**Lon protease homolog, mitochondrial (pim1), Neurospora crassa**

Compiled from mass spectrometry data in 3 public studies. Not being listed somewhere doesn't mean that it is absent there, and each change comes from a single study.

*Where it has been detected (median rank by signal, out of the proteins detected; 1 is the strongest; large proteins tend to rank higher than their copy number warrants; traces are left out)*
- conidia  rank 170 of 3600 (1 study)
- mycelium  rank 370 of 3600 (1 study)
- cultured cells  rank 480 of 3200 (2 studies, 480 to 490)